# FMN-dependent NADPH-azoreductase (azo1) in Staphylococcus aureus

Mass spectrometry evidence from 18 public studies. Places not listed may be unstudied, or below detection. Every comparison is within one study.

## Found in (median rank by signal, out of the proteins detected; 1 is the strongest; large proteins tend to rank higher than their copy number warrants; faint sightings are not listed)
• cultured cells [rank 450 of 1400 (18 studies, middle half 390 to 500)]

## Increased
• 3.13 µM I16 vs DMSO, stationary phase, in Staphylococcus aureus NCTC 8325 cultures in stationary growth phase: 1.6-fold (n=3)
• 500 µM 2,2-dipyridyl (6 h) vs untreated, in Staphylococcus aureus USA300 LAC wild-type cells grown in TSB: 2.6-fold (n=3)
• growth on bovine serum vs growth on BHI, in Staphylococcus aureus JE2 (MRSA) cultures grown on agar: 4.1-fold (n=5)

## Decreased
• growth in milk vs growth on bovine serum, in Staphylococcus aureus JE2 (MRSA) cultures grown on agar: 3.6-fold (n=5)